Exoc7 (Exocyst complex component 7) in Mus musculus

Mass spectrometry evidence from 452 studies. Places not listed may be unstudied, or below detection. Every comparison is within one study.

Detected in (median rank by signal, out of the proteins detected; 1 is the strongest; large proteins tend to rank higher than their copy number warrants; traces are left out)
  cortical GFP-negative cells [no. 200 of 4700 (1 study)]
  cancer-associated fibroblasts [no. 330 of 5500 (1 study)]
  kidney tubules [no. 490 of 6100 (2 studies, 470 to 510)]
  liver sinusoidal endothelial cells [no. 530 of 6500 (1 study)]
  primary neurons [no. 830 of 9200 (1 study)]
  glomeruli [no. 1100 of 9700 (1 study)]
  pancreatic cancer cells [no. 940 of 7100 (1 study)]
  liver endothelial cells [no. 830 of 4100 (1 study)]
  prefrontal cortex [no. 1100 of 5600 (4 studies, 510 to 1400)]
  forebrain [no. 1300 of 7600 (1 study)]
  thalamus [no. 1500 of 8800 (1 study)]
  ML-1 cells [no. 1300 of 7000 (1 study)]
  dorsal root ganglion [no. 1400 of 7900 (3 studies, 1000 to 3000)]
  podocytes [no. 1200 of 5500 (2 studies, 1000 to 1400)]
  cortical neurons (Mus musculus with West Nile virus) [no. 1200 of 4800 (1 study)]
  cortex [no. 1200 of 5400 (2 studies, 920 to 1600)]
  midbrain [no. 1200 of 5100 (1 study)]
  sciatic nerve [no. 1500 of 7000 (3 studies, 1200 to 1600)]
  lung fibroblasts [no. 1500 of 7100 (1 study)]
  B16-F10 cells [no. 1600 of 7400 (1 study)]
  glomerular endothelial cells [no. 1200 of 4000 (1 study)]
  striatum [no. 1400 of 5700 (7 studies, 1000 to 2600)]
  Hoxb8-derived neutrophils [no. 1200 of 3900 (1 study)]
  fibroblasts [no. 1800 of 7900 (1 study)]
  olfactory bulb [no. 1400 of 4800 (2 studies, 1200 to 1500)]
  diaphragm [no. 1600 of 6100 (1 study)]
  hippocampus [no. 1400 of 4500 (33 studies, middle half 1100 to 1700)]
  aorta [no. 1300 of 4000 (2 studies, 900 to 1800)]
  kidney glomerulus [no. 2000 of 8800 (1 study)]
  cortical neurons [no. 1600 of 5500 (7 studies, 800 to 2700)]
  hippocampal neurons [no. 1900 of 7300 (2 studies, 1800 to 1900)]
  brain [no. 1600 of 5400 (39 studies, middle half 1300 to 2100)]
  MH22a cells [no. 1700 of 6300 (1 study)]
  hypothalamus [no. 1700 of 6200 (6 studies, 1400 to 2700)]
  embryo head [no. 1900 of 7400 (1 study)]
  nucleus accumbens [no. 1700 of 5400 (1 study)]
  cultured hippocampal neurons [no. 1500 of 4400 (1 study)]
  blood myeloid cells [no. 1800 of 6000 (1 study)]
  cerebral cortex [no. 1700 of 5000 (13 studies, middle half 1400 to 2200)]
  subcutaneous adipose tissue [no. 2200 of 8700 (1 study)]
  frontal cortex [no. 1800 of 5400 (2 studies, 1000 to 2500)]
  corpus callosum [no. 1700 of 5100 (2 studies, 1600 to 1900)]
  large intestine [no. 2100 of 7300 (1 study)]
  ventral tegmental area [no. 1400 of 3200 (1 study)]
  mesangial cells [no. 1400 of 3500 (1 study)]
  cerebral microvessels [no. 1200 of 2300 (1 study)]
  macrophages [no. 1900 of 5500 (2 studies, 1700 to 2000)]
  Hoxb8 progenitor cells [no. 1700 of 4800 (1 study)]
  T-cell blasts [no. 1600 of 4100 (1 study)]
  visceral adipose tissue [no. 2400 of 8700 (1 study)]
  colon epithelium (Mus musculus with Citrobacter rodentium) [no. 2000 of 6300 (1 study)]
  astrocytes [no. 2100 of 6800 (2 studies)]
  peritoneal macrophages [no. 2100 of 6800 (1 study)]
  forebrain excitatory neurons [no. 1800 of 4700 (1 study)]
  spleen [no. 2200 of 7000 (10 studies, middle half 1900 to 3000)]
  cultured microglia [no. 2200 of 7000 (1 study)]
  bone marrow-derived macrophages [no. 2000 of 6100 (9 studies, middle half 1800 to 2300)]
  lung neutrophils [no. 1600 of 4000 (2 studies, 1400 to 1900)]
  gonadal adipose tissue [no. 2100 of 6400 (1 study)]
  lung [no. 2100 of 6300 (15 studies, middle half 1800 to 2500)]
  MIN6 cells [no. 2000 of 5600 (2 studies, 1900 to 2000)]
  reticulocytes [no. 1200 of 2000 (1 study)]
  pancreatic islets [no. 2200 of 7200 (4 studies, 1600 to 2600)]
  bone marrow [no. 2300 of 7600 (2 studies, 1900 to 2700)]
  alveolar macrophages [no. 1700 of 4000 (1 study)]
  cardiac endothelial cells [no. 1200 of 2100 (1 study)]
  activated CD4+ T cells [no. 1800 of 4600 (2 studies, 1600 to 2000)]
  preosteoclasts [no. 2000 of 5600 (1 study)]
  glomerulus [no. 1900 of 5100 (4 studies, 1400 to 3600)]
  B16 cells [no. 2000 of 5600 (1 study)]
  small intestine [no. 2100 of 6000 (2 studies, 1900 to 2300)]
  retina [no. 2200 of 6700 (4 studies, 1900 to 4100)]
  colon (Mus musculus with Citrobacter rodentium) [no. 1900 of 4700 (1 study)]
  colon epithelial cells [no. 2100 of 5800 (4 studies, 570 to 2600)]
  B cells [no. 2200 of 6800 (2 studies, 1600 to 2900)]
  dentate gyrus [no. 1900 of 4700 (1 study)]
  cardiomyocytes [no. 2100 of 5800 (2 studies, 1800 to 2400)]
  RAW264.7 cells (Mus musculus with Streptococcus suis) [no. 1500 of 2800 (1 study)]
  inhibitory forebrain neurons [no. 1700 of 3800 (1 study)]
  microglia [no. 2200 of 6300 (7 studies, 1800 to 3100)]
  peritoneal exudate cells [no. 2000 of 4700 (1 study)]
  AML12 cells [no. 2200 of 5800 (2 studies, 2000 to 2400)]
  testis [no. 2400 of 6600 (6 studies, 1500 to 2900)]
  kidney [no. 2200 of 5700 (19 studies, middle half 1900 to 2400)]
  anterior presomitic mesoderm [no. 2500 of 7500 (1 study)]
  thoracic aorta [no. 2600 of 7900 (1 study)]
  gonadal white adipocytes [no. 2600 of 7600 (1 study)]
  cortical astrocytes [no. 2400 of 6500 (1 study)]
  spermatocytes [no. 2500 of 7000 (1 study)]
  small cell lung cancer cells [no. 2300 of 5700 (1 study)]
  LM3 cells [no. 2300 of 5800 (1 study)]
  Th2 cells [no. 2500 of 7200 (2 studies, 2300 to 2800)]
  natural killer cells [no. 2100 of 4600 (1 study)]
  blood progenitor cells [no. 2800 of 8300 (1 study)]
  pancreas [no. 2700 of 7400 (2 studies, 2600 to 2700)]
  posterior presomitic mesoderm [no. 2700 of 7400 (1 study)]
  bEnd.3 cells [no. 2300 of 5300 (2 studies, 1900 to 2600)]
  spinal cord macrophages [no. 2900 of 8400 (1 study)]
  brain endothelial cells [no. 2100 of 4300 (5 studies, 1900 to 2400)]
  paw skin [no. 2700 of 6900 (2 studies, 2000 to 3300)]
  NIH-3T3 cells [no. 2300 of 5300 (6 studies, 1700 to 2900)]
  gastric epithelial cells [no. 2100 of 4400 (1 study)]
  pluripotent stem cells [no. 2700 of 7000 (1 study)]
  spinal cord neural stem cells [no. 2400 of 5400 (1 study)]
  NSC-34 cells [no. 2600 of 6300 (1 study)]
  somites [no. 2800 of 7500 (1 study)]
  N9 microglia [no. 2600 of 6300 (1 study)]
  cerebellum [no. 2600 of 6000 (7 studies, 1500 to 2800)]
  CD4+ T cells [no. 2800 of 7100 (7 studies, 2200 to 4000)]
  embryonic fibroblasts [no. 2700 of 6500 (17 studies, middle half 2600 to 2900)]
  colon [no. 3100 of 8800 (3 studies, 2800 to 3700)]
  Hoxb8-derived macrophages [no. 2200 of 4300 (1 study)]
  heart left ventricle [no. 2400 of 5000 (3 studies, 1600 to 2400)]
  embryonic cerebral cortex [no. 2600 of 6200 (2 studies, 1900 to 3400)]
  epididymal white adipose tissue [no. 2300 of 4800 (3 studies, 1900 to 3700)]
  activated splenocytes [no. 2400 of 5000 (1 study)]
  lymph node T cells [no. 2800 of 7000 (1 study)]
  bone marrow neutrophils [no. 2200 of 4100 (2 studies, 1700 to 2600)]
  neocortex [no. 2400 of 5100 (1 study)]
  spinal cord [no. 2500 of 5300 (2 studies, 2200 to 2800)]
  hematopoietic progenitor cells [no. 2800 of 6600 (1 study)]
  mixed forebrain culture [no. 2000 of 3300 (1 study)]
  peritoneal mast cells [no. 2300 of 4700 (1 study)]
  spinal cord stem cell cultures [no. 2400 of 4900 (1 study)]
  pericytes [no. 2400 of 5000 (1 study)]
  cortico-hippocampal neurons [no. 2200 of 3800 (1 study)]
  quadriceps muscle [no. 2400 of 4700 (2 studies, 2300 to 2500)]
  C2C12 myotubes [no. 2600 of 5400 (2 studies, 2500 to 2700)]
  stomach [no. 3100 of 7700 (3 studies, 2000 to 3200)]
  lung adenocarcinoma cells [no. 2600 of 5500 (1 study)]
  neural retina [no. 2800 of 6200 (2 studies, 2500 to 3100)]
  adipose tissue [no. 2900 of 6500 (1 study)]
  splenic red pulp macrophages [no. 2800 of 6400 (1 study)]
  naive CD4+ T cells [no. 2300 of 4200 (2 studies, 2100 to 2500)]
  tenocytes [no. 2800 of 6200 (1 study)]
  CD8+ T cells [no. 3000 of 6800 (10 studies, middle half 2500 to 3400)]
  preCFU-E bone marrow progenitors [no. 2400 of 4400 (1 study)]
  AML cells [no. 2700 of 5600 (1 study)]
  hepatocytes [no. 3200 of 7700 (2 studies, 2600 to 3800)]
  Th17 cells [no. 2800 of 6000 (1 study)]
  CGR8 cells [no. 2800 of 6000 (1 study)]
  right atrium [no. 2700 of 5500 (2 studies, 2300 to 3100)]
  MutuDC cells [no. 2900 of 6400 (1 study)]
  E0771 cells [no. 2800 of 6000 (1 study)]
  marginal zone B cells [no. 2600 of 4900 (1 study)]
  splenic marginal zone B cells [no. 2600 of 4900 (1 study)]
  spleen B cells [no. 2800 of 5900 (2 studies, 2800 to 2900)]
  nucleus pulposus [no. 2400 of 4300 (1 study)]
  Hepa 1-6 cells [no. 3300 of 7800 (1 study)]
  C2C12 cells [no. 2900 of 6100 (2 studies, 2700 to 3100)]
  activated B cells [no. 3300 of 7800 (2 studies, 3100 to 3400)]
  round spermatids [no. 2900 of 6100 (2 studies, 2600 to 3300)]
  heart [no. 2600 of 4800 (11 studies, middle half 2400 to 2800)]
  naive CD8+ T cells [no. 2600 of 4700 (2 studies)]
  lineage-negative bone marrow cells [no. 2400 of 4000 (1 study)]
  intestine [no. 3400 of 7800 (2 studies, 2900 to 3800)]
  γδT17 cells [no. 3000 of 6100 (1 study)]
  iKras PDAC cells [no. 2700 of 5100 (1 study)]
  bone marrow inflammatory monocytes [no. 3100 of 6700 (1 study)]
  left atrium [no. 2800 of 5300 (2 studies, 2300 to 3300)]
  liver [no. 2900 of 5700 (50 studies, middle half 2300 to 3300)]
  preMegE bone marrow progenitors [no. 2500 of 4200 (1 study)]
  lung tumor [no. 2900 of 5500 (1 study)]
  KPK cells [no. 2400 of 3700 (1 study)]
  BV-2 cells [no. 3300 of 7100 (2 studies, 2700 to 4000)]
  ovary [no. 3300 of 6900 (2 studies, 3200 to 3400)]
  left ventricle [no. 2800 of 4900 (3 studies, 2500 to 3700)]
  subcutaneous white adipose tissue [no. 3100 of 6100 (3 studies, 2100 to 3600)]
  right ventricle [no. 2800 of 4900 (2 studies, 2600 to 3000)]
  LLC cells [no. 3000 of 5500 (1 study)]
  spermatogonia [no. 3400 of 7300 (1 study)]
  immortalized macrophages [no. 2900 of 4900 (1 study)]
  mast cells [no. 3300 of 6600 (1 study)]
  KP-1 cells [no. 2500 of 3600 (1 study)]
  brown adipose tissue [no. 3000 of 5300 (6 studies, 1100 to 3500)]
  immortalized bone marrow-derived macrophages [no. 3000 of 5100 (3 studies, 1900 to 4200)]
  Ba/F3 cells [no. 3000 of 5300 (2 studies, 2500 to 3600)]
  hepatoma cells [no. 3900 of 8600 (1 study)]
  pancreatic cancer organoids [no. 3000 of 5100 (1 study)]
  Paneth cells (Mus musculus with Salmonella enterica) [no. 2900 of 4600 (1 study)]
  Paneth cells [no. 2900 of 4600 (1 study)]
  MEF cells [no. 3000 of 5100 (1 study)]
  skeletal muscle [no. 2800 of 4200 (6 studies, 1500 to 3800)]
  soleus muscle [no. 3000 of 5000 (3 studies, 2800 to 3100)]
  mini-oocytes [no. 3300 of 6000 (1 study)]
  thymus [no. 3800 of 7900 (2 studies, 3500 to 4100)]
  calvarial osteoblasts [no. 3000 of 4800 (1 study)]
  gastruloids [no. 3200 of 5500 (1 study)]
  proximal colon [no. 3300 of 5900 (1 study)]
  distal colon [no. 3400 of 6000 (1 study)]
  forearm bone [no. 3500 of 6400 (1 study)]
  embryonic stem cells [no. 3500 of 6400 (11 studies, middle half 2800 to 3700)]
  cytotoxic T cells [no. 3600 of 6700 (4 studies, 3200 to 3800)]
  ileum [no. 3400 of 6100 (1 study)]
  femur [no. 3500 of 6200 (1 study)]
  Neuro-2a cells [no. 3800 of 7200 (2 studies, 3500 to 4000)]
  pelvis [no. 3500 of 6100 (1 study)]
  T cells [no. 3500 of 6100 (3 studies, 2300 to 3600)]
  intestinal epithelial cells [no. 3900 of 7300 (1 study)]
  IMG microglial cells [no. 4100 of 7700 (2 studies, 4000 to 4100)]
  RAW264.7 cells [no. 3600 of 5700 (2 studies, 3500 to 3600)]
  mIMCD3 cells [no. 3500 of 5400 (1 study)]
  J774A.1 cells [no. 3700 of 5900 (1 study)]
  muscle stem cells [no. 3700 of 5800 (2 studies, 3400 to 4100)]
  BMA3.1A7 cells [no. 3700 of 5500 (1 study)]
  cardiac outflow tract [no. 4200 of 6200 (1 study)]
  head [no. 4000 of 5800 (1 study)]
  primary myoblasts [no. 4100 of 6000 (1 study)]
  hippocampal graft (Homo sapiens with Mus musculus) [no. 5200 of 7600 (1 study)]

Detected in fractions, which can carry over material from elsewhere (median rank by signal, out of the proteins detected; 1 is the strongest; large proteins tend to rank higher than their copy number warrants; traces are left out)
  cerebral cortex, synaptoneurosomes [no. 870 of 8600 (1 study)]
  brain, myelin [no. 390 of 1600 (1 study)]
  brain, membranes [no. 700 of 4300 (2 studies, 660 to 750)]
  brain, synaptic vesicles [no. 690 of 3100 (1 study)]
  hippocampus, synaptosomes [no. 920 of 4800 (3 studies, 660 to 2000)]
  brain and spinal cord, myelin [no. 990 of 4400 (1 study)]
  dermal microvascular endothelial cells, extracellular vesicles [no. 960 of 3300 (1 study)]
  cortical neuron neurites, neurites [no. 1100 of 4500 (1 study)]
  heart left ventricle, soluble fraction [no. 1400 of 5500 (1 study)]
  cerebral cortex, synaptosomes [no. 1500 of 6400 (2 studies, 950 to 2100)]
  striatum, synaptosomes [no. 1800 of 7800 (1 study)]
  cortical neuron soma, soma [no. 1600 of 5800 (1 study)]
  brain microvessels, microvascular fragments [no. 2300 of 9100 (1 study)]
  bone marrow, membranes [no. 2400 of 8900 (1 study)]

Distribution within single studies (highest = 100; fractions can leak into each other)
  cultured microglia 100, BV-2 cells 67, microglia 43
  brain 100, kidney 67, liver 56
  brain 100, lung 77, spleen 64, kidney 60, down to skeletal muscle 37
  dorsal spinal cord 100, dorsal root ganglion 42, sciatic nerve 38, paw skin 8
  fractions of 4T1 cells: large extracellular vesicles 100, blebbisomes 55, small extracellular vesicles 52, 2800 g pellet 46, down to motile vesicles 24

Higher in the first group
  neutrophils differentiated from mouse Hoxb8 cells for 4 days vs mouse Hoxb8 cell-derived progenitors, before differentiation; day 4 neutrophils vs day 0 progenitors, control cells: 1.9-fold (n=3)

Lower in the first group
  immortalized bone-marrow-derived macrophages from mice; Pam3CSK4 priming then transfected lipid IVa vs untreated: 1.6-fold (n=3)
  CD11b-positive microglia isolated from cerebrum of mice; APP NL-G-F knock-in vs wild type, 12 months old: 1.5-fold (n=3)
  oocytes isolated from mouse ovaries; postnatal day 15 vs day 10: 2.1-fold (n=6)

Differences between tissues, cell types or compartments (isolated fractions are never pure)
  extracellular vesicles from mouse 4T1 breast cancer cells; MoVes vs large EVs: 4.9-fold lower (n=3)
  Mus musculus; brain capillary fraction vs whole brain lysate: 1.8-fold lower (n=4)
  Mus musculus; cerebellum vs frontal cortex: 1.7-fold lower (n=8)
  Mus musculus; GFP-positive interneurons vs GFP-negative cells, both sham: 3.7-fold lower (n=6)
  Mus musculus; dorsal spinal cord vs dorsal root ganglia: 2.4-fold higher (n=6)
  Mus musculus; kidney vs brain: 1.5-fold lower (n=2)
  Mus musculus nuclear extract; kidney vs liver, ZT7: 1.6-fold higher (n=3)
  Mus musculus; liver vs brain: 1.4-fold lower (n=2)
  Mus musculus; liver vs brain: 1.8-fold lower (n=2)
  Mus musculus nuclear extract; lung vs liver, ZT10: 2-fold higher (n=3)
  mouse neural stem cells; nucleus vs whole cell input: 1.7-fold lower (n=4)
  mouse neural stem cells; nucleus vs cytosol: 1.9-fold lower (n=4)
  Mus musculus T-cell blasts; exosomes vs parental cell lysate: 5.8-fold lower (n=3)
  Mus musculus T-cell blasts; exosomes vs parental cell lysate: 1.8-fold lower (n=3)

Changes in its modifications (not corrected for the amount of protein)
  S245 phosphorylation (O35250): mouse 3T3-L1 adipocytes differentiated in culture; dexamethasone vs untreated, both insulin-stimulated: 1.7-fold lower (n=4)
  S250 phosphorylation (O35250): mouse Ba/F3 pro-B cells expressing JAK2; EPO vs untreated, wild-type JAK2: 1.8-fold lower (n=4)
  S250 phosphorylation (O35250): mouse Ba/F3 pro-B cells expressing JAK2; ruxolitinib and EPO vs EPO alone, wild-type JAK2: 2.7-fold higher (n=4)
  S250 phosphorylation (O35250): cultured hippocampal neurons from mouse embryos (DIV21); high KCl (56 mM, 5 min) vs low KCl (5.6 mM, 5 min): 2.8-fold lower (n=4)
  S250 phosphorylation (O35250): hippocampus of 4-week-old mice; TrkC D240A;D242A knock-in vs wild type: 1.4-fold higher (n=4)
  S250 phosphorylation (O35250): quiescent primary lung fibroblasts from mice, grown to confluence in culture; 32 °C vs 37 °C, both in 350 mOsm/l medium: 1.3-fold lower (n=2)
  S250 phosphorylation (O35250): mouse NIH3T3 cell clones stably expressing human Erk1; day 3 vs day 1 after plating, Erk1 R84H: 5.3-fold lower (n=3)
  S283 phosphorylation (O35250): cortex of 4-6 week-old mice; TrkC D240A;D242A knock-in vs wild type: 1.3-fold higher (n=4)
  T260 phosphorylation (O35250): cultured hippocampal neurons from mouse embryos (DIV21); high KCl (56 mM, 5 min) vs low KCl (5.6 mM, 5 min): 2.2-fold lower (n=4)
  T260 phosphorylation (O35250): hippocampus of adult male C57BL/6N mice; pilocarpine-induced status epilepticus vs mock treatment, both 4 h after, diazepam given to both: 1.5-fold lower (n=4)
  Y125 phosphotyrosine (O35250): mouse NMuMG mammary epithelial cells stably expressing the indicated construct; Fgfr2 lacking exon 18 vs full-length Fgfr2: quantified only in Fgfr2-dE18 (n=3)
  Y90 phosphotyrosine (O35250): mouse NMuMG mammary epithelial cells stably expressing the indicated construct; Fgfr2 lacking exon 18 vs full-length Fgfr2: 5.2-fold higher (n=3)